# Os04g0270200, OSJNBb0067G11.11 protein in Oryza sativa

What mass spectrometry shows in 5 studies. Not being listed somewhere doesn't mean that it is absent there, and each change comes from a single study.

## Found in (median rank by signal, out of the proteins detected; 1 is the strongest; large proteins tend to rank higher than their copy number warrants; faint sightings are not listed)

- cultured cells — rank 640 of 1900 (1 study)
- shoot (Oryza sativa with Rhizoctonia solani) — rank 1900 of 4300 (1 study)
- seedling — rank 2000 of 4200 (1 study)
- shoot — rank 2100 of 4300 (1 study)
- seed — rank 2800 of 6000 (1 study)
- leaf — rank 3900 of 7700 (2 studies, 3500 to 4400)

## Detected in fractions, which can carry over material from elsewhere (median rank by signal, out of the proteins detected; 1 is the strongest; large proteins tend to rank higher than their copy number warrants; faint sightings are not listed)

- shoot, extracellular vesicles (Oryza sativa with Rhizoctonia solani) — rank 830 of 3300 (1 study)
- shoot, extracellular vesicles — rank 1000 of 3900 (1 study)

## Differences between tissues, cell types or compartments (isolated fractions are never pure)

- seed vs leaf [Oryza sativa]: 1.7x higher (n=3)